**Longissimus dorsi muscle proteome of large-body Lijiang pigs at 6 months versus birth (rows 1–219 of 1754)**

Large-body, fast-growing Lijiang pigs (a Chinese indigenous breed) were sampled at birth and again as a separate cohort at 6 months, using the longissimus dorsi muscle. During this period pig muscle matures from a neonatal state into adult fast glycolytic fibres, and the fibres grow greatly in size.

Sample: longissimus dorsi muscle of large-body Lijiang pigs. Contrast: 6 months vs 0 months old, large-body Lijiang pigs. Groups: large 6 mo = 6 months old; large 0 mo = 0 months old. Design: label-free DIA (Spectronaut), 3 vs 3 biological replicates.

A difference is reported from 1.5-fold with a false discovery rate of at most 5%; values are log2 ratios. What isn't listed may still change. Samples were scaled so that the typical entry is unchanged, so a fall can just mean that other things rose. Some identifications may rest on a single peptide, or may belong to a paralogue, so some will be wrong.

Of 4368 proteins tested, 867 were higher and 887 lower in “large 6 mo” than in “large 0 mo”.

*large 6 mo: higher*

| gene or accession | protein id | name | log2 ratio | consistent replicates |
| --- | --- | --- | --- | --- |
| ACTN3 | ENSSSCP00000067659.2 | actinin alpha 3 | +8.1 | 3/3 |
| MYBPC2 | ENSSSCP00000003492.5 | myosin binding protein C2 | +7.6 | 3/3 |
| MYH4 | Q9TV62 | Myosin-4 | +6.4 | 3/3 |
| LDHA | P00339 | L-lactate dehydrogenase A chain | +5.7 | 3/3 |
| ENSSSCP00000069687.2 | ENSSSCP00000069687.2 |  | +5.7 | 3/3 |
| HPX | ENSSSCP00000015556.3 | hemopexin | +5.4 | 3/3 |
| RFK | ENSSSCP00000043147.2 | riboflavin kinase | +5.3 | 3/3 |
| ANKRD17 | ENSSSCP00000033196.3 | ankyrin repeat domain 17 | +5.1 | 3/3 |
| ENSSSCP00000027781.3 | ENSSSCP00000027781.3 | immunoglobulin like and fibronectin type III domain containing 1 | +5.1 | 3/3 |
| GAPDH | ENSSSCP00000033827.3 | glyceraldehyde-3-phosphate dehydrogenase | +4.8 | 3/3 |
| ENSSSCP00000081261.1 | ENSSSCP00000081261.1 |  | +4.7 | 3/3 |
| GPD1 | ENSSSCP00000054712.2 | glycerol-3-phosphate dehydrogenase 1 | +4.7 | 3/3 |
| ENO3 | ENSSSCP00000070172.2 | enolase 3 | +4.7 | 3/3 |
| AMPD1 | ENSSSCP00000076262.1 | adenosine monophosphate deaminase 1 | +4.7 | 3/3 |
| PFKM | ENSSSCP00000031975.1 | phosphofructokinase, muscle | +4.7 | 3/3 |
| ENSSSCP00000034747.2 | ENSSSCP00000034747.2 |  | +4.7 | 3/3 |
| PYGM | ENSSSCP00000069027.1 | glycogen phosphorylase, muscle associated | +4.7 | 3/3 |
| GPI | P08059 | Glucose-6-phosphate isomerase | +4.6 | 3/3 |
| CTSK | Q9GLE3 | Cathepsin K | +4.5 | 3/3 |
| GAPDH | P00355 | Glyceraldehyde-3-phosphate dehydrogenase | +4.4 | 3/3 |
| ENSSSCP00000032672.1 | ENSSSCP00000032672.1 |  | +4.4 | 3/3 |
| ENSSSCP00000046727.3 | ENSSSCP00000046727.3 |  | +4.4 | 3/3 |
| CA13 | ENSSSCP00000006553.4 | carbonic anhydrase 13 | +4.4 | 3/3 |
| PGAM2 | ENSSSCP00000017710.2 | phosphoglycerate mutase 2 | +4.3 | 3/3 |
| PDLIM7 | ENSSSCP00000049216.2 | PDZ and LIM domain 7 | +4.2 | 3/3 |
| PKM | ENSSSCP00000031204.2 | pyruvate kinase M1/2 | +4.2 | 3/3 |
| BACH2 | ENSSSCP00000033783.2 | BTB domain and CNC homolog 2 | +4.2 | 3/3 |
| ALB | ENSSSCP00000034783.2 | albumin | +4.2 | 3/3 |
| ENSSSCP00000040761.3 | ENSSSCP00000040761.3 |  | +4.1 | 3/3 |
| ENSSSCP00000078011.1 | ENSSSCP00000078011.1 |  | +4.1 | 3/3 |
| ENO2 | ENSSSCP00000078531.1 | enolase 2 | +4.1 | 3/3 |
| ENSSSCP00000053992.2 | ENSSSCP00000053992.2 | protein O-fucosyltransferase 2 | +4.0 | 3/3 |
| ENSSSCP00000010712.5 | ENSSSCP00000010712.5 |  | +4.0 | 3/3 |
| FBP2 | ENSSSCP00000011674.3 | fructose-bisphosphatase 2 | +4.0 | 3/3 |
| ENSSSCP00000029121.3 | ENSSSCP00000029121.3 |  | +4.0 | 3/3 |
| ENSSSCP00000014864.3 | ENSSSCP00000014864.3 |  | +3.9 | 3/3 |
| CHD8 | ENSSSCP00000035899.1 | chromodomain helicase DNA binding protein 8 | +3.9 | 3/3 |
| ALDOA | ENSSSCP00000052095.3 | aldolase, fructose-bisphosphate A | +3.9 | 3/3 |
| ENSSSCP00000045653.2 | ENSSSCP00000045653.2 |  | +3.9 | 3/3 |
| CA2 | ENSSSCP00000006550.3 | carbonic anhydrase 2 | +3.8 | 3/3 |
| GYG1 | ENSSSCP00000035259.1 | glycogenin 1 | +3.8 | 3/3 |
| ASB2 | ENSSSCP00000037069.1 | ankyrin repeat and SOCS box containing 2 | +3.7 | 3/3 |
| PHKA1 | ENSSSCP00000013207.3 | phosphorylase kinase regulatory subunit alpha 1 | +3.7 | 3/3 |
| ME1 | ENSSSCP00000060641.1 | malic enzyme 1 | +3.7 | 3/3 |
| MYOZ3 | ENSSSCP00000033855.1 | myozenin 3 | +3.7 | 3/3 |
| IGHM | ENSSSCP00000044822.3 | immunoglobulin heavy constant mu | +3.6 | 3/3 |
| AK1 | P00571 | Adenylate kinase isoenzyme 1 | +3.6 | 3/3 |
| TPI1 | ENSSSCP00000000730.3 | triosephosphate isomerase 1 | +3.6 | 3/3 |
| CA3 | Q5S1S4 | Carbonic anhydrase 3 | +3.6 | 3/3 |
| PHKG1 | ENSSSCP00000008272.3 | phosphorylase kinase catalytic subunit gamma 1 | +3.6 | 3/3 |
| CKM | ENSSSCP00000070358.1 | creatine kinase, M-type | +3.6 | 3/3 |
| FASN | ENSSSCP00000021889.3 | fatty acid synthase | +3.6 | 3/3 |
| ENSSSCP00000002694.5 | ENSSSCP00000002694.5 |  | +3.5 | 3/3 |
| BRF2 | ENSSSCP00000048101.1 | BRF2 RNA polymerase III transcription initiation factor subunit | +3.5 | 3/3 |
| ENSSSCP00000000313.5 | ENSSSCP00000000313.5 | protein phosphatase 1 regulatory inhibitor subunit 1A | +3.5 | 3/3 |
| PGK1 | ENSSSCP00000013238.3 | phosphoglycerate kinase 1 | +3.5 | 3/3 |
| PEBP4 | ENSSSCP00000056421.2 | phosphatidylethanolamine binding protein 4 | +3.5 | 3/3 |
| ENSSSCP00000003044.3 | ENSSSCP00000003044.3 |  | +3.5 | 3/3 |
| ENSSSCP00000078826.1 | ENSSSCP00000078826.1 |  | +3.4 | 3/3 |
| ENSSSCP00000012908.6 | ENSSSCP00000012908.6 |  | +3.4 | 3/3 |
| ENSSSCP00000079403.1 | ENSSSCP00000079403.1 |  | +3.4 | 3/3 |
| TNNT3 | ENSSSCP00000040897.3 | troponin T3, fast skeletal type | +3.4 | 3/3 |
| PHKB | ENSSSCP00000003064.4 | phosphorylase kinase regulatory subunit beta | +3.4 | 3/3 |
| SLC37A4 | ENSSSCP00000059301.2 | solute carrier family 37 member 4 | +3.4 | 3/3 |
| PLIN1 | ENSSSCP00000002018.3 | perilipin 1 | +3.3 | 3/3 |
| ENSSSCP00000063945.1 | ENSSSCP00000063945.1 | protein phosphatase 1 regulatory inhibitor subunit 1A | +3.3 | 3/3 |
| ENSSSCP00000002690.4 | ENSSSCP00000002690.4 |  | +3.3 | 3/3 |
| ENSSSCP00000039213.1 | ENSSSCP00000039213.1 |  | +3.3 | 3/3 |
| ENSSSCP00000068465.2 | ENSSSCP00000068465.2 |  | +3.3 | 3/3 |
| ENSSSCP00000010750.4 | ENSSSCP00000010750.4 |  | +3.3 | 3/3 |
| ENSSSCP00000008760.5 | ENSSSCP00000008760.5 |  | +3.3 | 3/3 |
| ENSSSCP00000078493.1 | ENSSSCP00000078493.1 |  | +3.2 | 3/3 |
| CMBL | ENSSSCP00000039612.1 | carboxymethylenebutenolidase homolog | +3.2 | 3/3 |
| ENSSSCP00000016605.4 | ENSSSCP00000016605.4 |  | +3.2 | 3/3 |
| PNPO | ENSSSCP00000053378.1 | pyridoxamine 5'-phosphate oxidase | +3.2 | 3/3 |
| ENSSSCP00000035155.2 | ENSSSCP00000035155.2 |  | +3.2 | 3/3 |
| CASQ1 | ENSSSCP00000006813.2 | calsequestrin 1 | +3.2 | 3/3 |
| PPP1R14C | ENSSSCP00000072933.1 | protein phosphatase 1 regulatory inhibitor subunit 14C | +3.2 | 3/3 |

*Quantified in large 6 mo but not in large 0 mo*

| gene or accession | accession | description | replicates detected |
| --- | --- | --- | --- |
| ENSSSCP00000035513.2 | ENSSSCP00000035513.2 |  | 3/3 |
| ENSSSCP00000047593.1 | ENSSSCP00000047593.1 |  | 3/3 |
| TMA7 | ENSSSCP00000012104.2 | translation machinery associated 7 homolog | 3/3 |
| MYBPC3 | ENSSSCP00000064197.2 | myosin binding protein C3 | 3/3 |
| PVALB | ENSSSCP00000044894.1 | parvalbumin | 3/3 |
| FBXO40 | ENSSSCP00000012660.3 | F-box protein 40 | 3/3 |
| ALDH1L1 | ENSSSCP00000022525.3 | aldehyde dehydrogenase 1 family member L1 | 3/3 |
| ASB16 | ENSSSCP00000051614.2 | ankyrin repeat and SOCS box containing 16 | 3/3 |
| OCRL | ENSSSCP00000013449.4 | OCRL inositol polyphosphate-5-phosphatase | 3/3 |
| C2 | ENSSSCP00000001521.3 | complement C2 | 3/3 |

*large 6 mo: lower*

| id | protein id | name | log2 ratio | consistent replicates |
| --- | --- | --- | --- | --- |
| COL12A1 | ENSSSCP00000004838.3 | collagen type XII alpha 1 chain | -4.1 | 3/3 |
| FMOD | ENSSSCP00000016193.3 | fibromodulin | -3.7 | 3/3 |
| ENSSSCP00000080759.1 | ENSSSCP00000080759.1 |  | -3.7 | 2/2 |
| PLIN2 | ENSSSCP00000073029.1 | perilipin 2 | -3.6 | 3/3 |
| COX7A2 | ENSSSCP00000004833.2 | cytochrome c oxidase subunit 7A2 | -3.6 | 3/3 |
| ENSSSCP00000005884.2 | ENSSSCP00000005884.2 |  | -3.4 | 3/3 |
| ENSSSCP00000002001.2 | ENSSSCP00000002001.2 |  | -3.4 | 3/3 |
| MT2A | P79379 | Metallothionein-2A | -3.4 | 3/3 |
| KERA | ENSSSCP00000000979.4 | keratocan | -3.2 | 3/3 |
| NES | ENSSSCP00000025811.3 | nestin | -3.1 | 3/3 |
| TUBB2B | ENSSSCP00000039578.3 | tubulin beta 2B class IIb | -3.0 | 3/3 |
| CD63 | ENSSSCP00000029639.1 | CD63 molecule | -3.0 | 3/3 |
| HMGN1 | ENSSSCP00000067217.1 | high mobility group nucleosome binding domain 1 | -2.9 | 3/3 |
| AFP | Q8MJ76 | Alpha-fetoprotein | -2.8 | 2/2 |
| CIRBP | ENSSSCP00000014276.2 | cold inducible RNA binding protein | -2.8 | 3/3 |
| CASQ2 | ENSSSCP00000077059.1 | calsequestrin 2 | -2.8 | 3/3 |
| ENSSSCP00000003528.2 | ENSSSCP00000003528.2 | myeloid associated differentiation marker | -2.6 | 3/3 |
| THBS1 | ENSSSCP00000005158.2 | thrombospondin 1 | -2.6 | 3/3 |
| ENSSSCP00000074945.1 | ENSSSCP00000074945.1 |  | -2.6 | 3/3 |
| ENSSSCP00000042503.2 | ENSSSCP00000042503.2 | prothymosin alpha | -2.5 | 3/3 |
| ENSSSCP00000044679.1 | ENSSSCP00000044679.1 |  | -2.4 | 3/3 |
| FETUB | ENSSSCP00000012571.3 | fetuin B | -2.4 | 3/3 |
| ENSSSCP00000004484.3 | ENSSSCP00000004484.3 | heme binding protein 2 | -2.4 | 2/2 |
| TM7SF2 | ENSSSCP00000013829.4 | transmembrane 7 superfamily member 2 | -2.4 | 3/3 |
| ENSSSCP00000035282.3 | ENSSSCP00000035282.3 | eukaryotic translation elongation factor 1 alpha 1 | -2.4 | 3/3 |
| TRA2B | ENSSSCP00000021460.2 | transformer 2 beta homolog | -2.4 | 2/2 |
| AHSG | ENSSSCP00000012570.3 | alpha 2-HS glycoprotein | -2.4 | 3/3 |
| ENSSSCP00000040902.1 | ENSSSCP00000040902.1 |  | -2.3 | 3/3 |
| SMUG1 | ENSSSCP00000024249.1 | single-strand-selective monofunctional uracil-DNA glycosylase 1 | -2.3 | 2/2 |
| ENSSSCP00000001234.3 | ENSSSCP00000001234.3 |  | -2.3 | 3/3 |
| FYN | A1Y2K1 | Tyrosine-protein kinase Fyn | -2.2 | 3/3 |
| HYI | ENSSSCP00000004258.4 | hydroxypyruvate isomerase (putative) | -2.2 | 3/3 |
| ENSSSCP00000008486.4 | ENSSSCP00000008486.4 |  | -2.2 | 3/3 |
| ILF2 | ENSSSCP00000030729.1 | interleukin enhancer binding factor 2 | -2.2 | 3/3 |
| ENSSSCP00000067613.1 | ENSSSCP00000067613.1 | transmembrane BAX inhibitor motif containing 1 | -2.2 | 3/3 |
| RPS6KA5 | ENSSSCP00000026527.2 | ribosomal protein S6 kinase A5 | -2.2 | 2/2 |
| POSTN | ENSSSCP00000009991.2 | periostin | -2.2 | 3/3 |
| LMNB1 | ENSSSCP00000015156.2 | lamin B1 | -2.2 | 3/3 |
| ENSSSCP00000069734.1 | ENSSSCP00000069734.1 | prothymosin alpha | -2.2 | 3/3 |
| BCAT1 | ENSSSCP00000043122.1 | branched chain amino acid transaminase 1 | -2.1 | 2/2 |
| RCN3 | ENSSSCP00000025418.3 | reticulocalbin 3 | -2.1 | 3/3 |
| DDAH1 | ENSSSCP00000053909.1 | dimethylarginine dimethylaminohydrolase 1 | -2.1 | 3/3 |
| H2AX | ENSSSCP00000059661.1 | H2A.X variant histone | -2.1 | 3/3 |
| ENSSSCP00000030653.3 | ENSSSCP00000030653.3 | RBMX like 1 | -2.1 | 3/3 |
| CPSF4 | ENSSSCP00000021784.3 | cleavage and polyadenylation specific factor 4 | -2.1 | 2/2 |
| COL1A1 | ENSSSCP00000037874.1 | collagen type I alpha 1 chain | -2.1 | 3/3 |
| ENSSSCP00000068890.1 | ENSSSCP00000068890.1 | small integral membrane protein 20 | -2.1 | 3/3 |
| GNAI1 | ENSSSCP00000016334.4 | G protein subunit alpha i1 | -2.1 | 3/3 |
| ZNF207 | ENSSSCP00000018787.5 | zinc finger protein 207 | -2.1 | 3/3 |
| ACSL6 | ENSSSCP00000044841.1 | acyl-CoA synthetase long chain family member 6 | -2.1 | 3/3 |
| PTPMT1 | ENSSSCP00000014054.3 | protein tyrosine phosphatase mitochondrial 1 | -2.0 | 3/3 |
| CD44 | ENSSSCP00000028901.3 | CD44 molecule | -2.0 | 3/3 |
| H3-3A | Q71LE2 | Histone H3.3 | -2.0 | 3/3 |
| FKBP5 | ENSSSCP00000031468.2 | FKBP prolyl isomerase 5 | -2.0 | 3/3 |
| MFAP4 | ENSSSCP00000041010.3 | microfibril associated protein 4 | -2.0 | 3/3 |
| NUCKS1 | ENSSSCP00000020718.3 | nuclear casein kinase and cyclin dependent kinase substrate 1 | -2.0 | 3/3 |
| H1-3 | ENSSSCP00000065894.1 | H1.3 linker histone, cluster member | -2.0 | 3/3 |
| MAGOH | ENSSSCP00000004165.2 | mago homolog, exon junction complex subunit | -2.0 | 2/2 |
| NRM | Q767L9 | Nurim | -2.0 | 2/2 |
| ATIC | ENSSSCP00000054899.1 | 5-aminoimidazole-4-carboxamide ribonucleotide formyltransferase/IMP cyclohydrolase | -2.0 | 3/3 |
| SRSF2 | Q06A98 | Serine/arginine-rich splicing factor 2 | -2.0 | 3/3 |
| NEFL | ENSSSCP00000010302.2 | neurofilament light chain | -2.0 | 3/3 |
| ENSSSCP00000060687.1 | ENSSSCP00000060687.1 |  | -2.0 | 3/3 |
| FUBP1 | ENSSSCP00000040241.3 | far upstream element binding protein 1 | -2.0 | 3/3 |
| FUS | ENSSSCP00000031028.3 | FUS RNA binding protein | -2.0 | 3/3 |
| TMEM201 | ENSSSCP00000003678.2 | transmembrane protein 201 | -2.0 | 3/3 |
| ENSSSCP00000000667.2 | ENSSSCP00000000667.2 | mago homolog B, exon junction complex subunit | -2.0 | 3/3 |
| CKAP4 | ENSSSCP00000000178.3 | cytoskeleton associated protein 4 | -2.0 | 3/3 |
| PELP1 | ENSSSCP00000018989.4 | proline, glutamate and leucine rich protein 1 | -1.9 | 2/2 |
| SERHL2 | ENSSSCP00000043915.1 | serine hydrolase like 2 | -1.9 | 3/3 |
| WFS1 | ENSSSCP00000055047.2 | wolframin ER transmembrane glycoprotein | -1.9 | 3/3 |
| FSCN1 | ENSSSCP00000024567.3 | fascin actin-bundling protein 1 | -1.9 | 3/3 |
| ART3 | ENSSSCP00000028645.2 | ADP-ribosyltransferase 3 (inactive) | -1.9 | 3/3 |
| SRSF3 | ENSSSCP00000001699.3 | serine and arginine rich splicing factor 3 | -1.9 | 3/3 |
| YWHAQ | ENSSSCP00000063565.1 | tyrosine 3-monooxygenase/tryptophan 5-monooxygenase activation protein theta | -1.9 | 3/3 |
| H1-10 | ENSSSCP00000081316.1 | H1.10 linker histone | -1.9 | 3/3 |
| LPL | ENSSSCP00000060689.1 | lipoprotein lipase | -1.9 | 2/2 |
| CAV3 | Q3ZDQ5 | Caveolin-3 | -1.9 | 3/3 |

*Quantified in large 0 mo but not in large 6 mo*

| gene | accession | name | replicates detected |
| --- | --- | --- | --- |
| CDK5RAP1 | ENSSSCP00000007736.3 | CDK5 regulatory subunit associated protein 1 | 3/3 |
| DDX24 | ENSSSCP00000002673.3 | DEAD-box helicase 24 | 3/3 |
| IGSF1 | ENSSSCP00000029317.4 | immunoglobulin superfamily member 1 | 3/3 |
| DLK1 | ENSSSCP00000047984.2 | delta like non-canonical Notch ligand 1 | 3/3 |
| MIEN1 | ENSSSCP00000018544.3 | migration and invasion enhancer 1 | 3/3 |
| PDK3 | ENSSSCP00000029656.3 | pyruvate dehydrogenase kinase 3 | 3/3 |
| MYEF2 | ENSSSCP00000053856.2 | myelin expression factor 2 | 3/3 |
| ENSSSCP00000036993.1 | ENSSSCP00000036993.1 |  | 3/3 |
| HEATR1 | ENSSSCP00000010819.4 | HEAT repeat containing 1 | 3/3 |
| GSTA4 | ENSSSCP00000080881.1 | glutathione S-transferase alpha 4 | 3/3 |
| TXLNA | ENSSSCP00000034874.2 | taxilin alpha | 3/3 |
| ENSSSCP00000020127.3 | ENSSSCP00000020127.3 |  | 3/3 |
| PTX3 | ENSSSCP00000012497.2 | pentraxin 3 | 3/3 |
| DDA1 | ENSSSCP00000031635.2 | DET1 and DDB1 associated 1 | 3/3 |
| COL11A2 | ENSSSCP00000001598.3 | collagen type XI alpha 2 chain | 3/3 |
| PRPF4B | ENSSSCP00000001072.4 | pre-mRNA processing factor 4B | 3/3 |
| IVNS1ABP | ENSSSCP00000016507.5 | influenza virus NS1A binding protein | 3/3 |
| ACP2 | ENSSSCP00000014070.3 | acid phosphatase 2, lysosomal | 3/3 |
| IGDCC4 | ENSSSCP00000033419.1 | immunoglobulin superfamily DCC subclass member 4 | 3/3 |
| MTHFD2 | ENSSSCP00000008849.4 | methylenetetrahydrofolate dehydrogenase (NADP+ dependent) 2, methenyltetrahydrofolate cyclohydrolase | 3/3 |
| MARCKSL1 | ENSSSCP00000051449.2 | MARCKS like 1 | 3/3 |
| COMMD7 | ENSSSCP00000050209.2 | COMM domain containing 7 | 3/3 |
| MEOX2 | ENSSSCP00000016286.2 | mesenchyme homeobox 2 | 3/3 |
| TMEM97 | ENSSSCP00000027559.2 | transmembrane protein 97 | 3/3 |
| NFKBIA | Q08353 | NF-kappa-B inhibitor alpha | 3/3 |
| GAR1 | ENSSSCP00000028209.3 | GAR1 ribonucleoprotein | 3/3 |
| MAGED1 | Q6ITT4 | Melanoma-associated antigen D1 | 3/3 |
| ENSSSCP00000075190.1 | ENSSSCP00000075190.1 |  | 3/3 |
| B3GAT3 | ENSSSCP00000024437.3 | beta-1,3-glucuronyltransferase 3 | 3/3 |
| ITGA2 | ENSSSCP00000017895.3 | integrin subunit alpha 2 | 3/3 |
| NOP10 | ENSSSCP00000051732.1 | NOP10 ribonucleoprotein | 3/3 |
| CEBPD | ENSSSCP00000050761.2 | CCAAT enhancer binding protein delta | 3/3 |
| CDC42EP4 | ENSSSCP00000018272.2 | CDC42 effector protein 4 | 3/3 |
| DMAC1 | ENSSSCP00000005586.3 | distal membrane arm assembly component 1 | 3/3 |
| LRRC38 | ENSSSCP00000003743.3 | leucine rich repeat containing 38 | 3/3 |
| MRPS18B | Q767K8 | Small ribosomal subunit protein mS40 | 3/3 |
| STARD7 | ENSSSCP00000008683.2 | StAR related lipid transfer domain containing 7 | 3/3 |
| KCNE5 | ENSSSCP00000078879.1 | potassium voltage-gated channel subfamily E regulatory subunit 5 | 3/3 |
| FAM3C | ENSSSCP00000048595.1 | FAM3 metabolism regulating signaling molecule C | 3/3 |
| NRCAM | ENSSSCP00000016376.4 | neuronal cell adhesion molecule | 3/3 |
| BTNL9 | ENSSSCP00000024940.1 | butyrophilin like 9 | 3/3 |
| CCDC117 | ENSSSCP00000038143.2 | coiled-coil domain containing 117 | 3/3 |
| COLEC12 | ENSSSCP00000036797.1 | collectin subfamily member 12 | 3/3 |
| ENSSSCP00000058606.1 | ENSSSCP00000058606.1 | mitochondrial ribosomal protein L42 | 3/3 |
| AMPD2 | ENSSSCP00000032467.2 | adenosine monophosphate deaminase 2 | 3/3 |
| DNLZ | ENSSSCP00000048811.1 | DNL-type zinc finger | 3/3 |
| SRC | ENSSSCP00000007811.3 | SRC proto-onco, non-receptor tyrosine kinase | 3/3 |
| SRPX2 | ENSSSCP00000013277.1 | sushi repeat containing protein X-linked 2 | 3/3 |
| PITX3 | ENSSSCP00000011269.3 | paired like homeodomain 3 | 3/3 |
| BABAM2 | ENSSSCP00000009107.4 | BRISC and BRCA1 A complex member 2 | 3/3 |
| PCP4L1 | ENSSSCP00000050242.1 | Purkinje cell protein 4 like 1 | 3/3 |
| NR2C2 | ENSSSCP00000012357.4 | nuclear receptor subfamily 2 group C member 2 | 3/3 |
| WAP | O46655 | Whey acidic protein | 3/3 |

At 6 months, fast-fibre proteins such as ACTN3, MYBPC2 and MYH4 rise strongly, along with glycolytic enzymes, and parvalbumin is detected only in older muscle. Extracellular matrix proteins (COL12A1, fibromodulin, keratocan, thrombospondin-1) and developmental markers (nestin, TUBB2B, DLK1) are higher at birth, as are the fetal plasma protein alpha-fetoprotein and the plasma protein fetuin-B. Part of this reflects the greater share of connective tissue and blood in newborn muscle rather than changes within muscle fibres.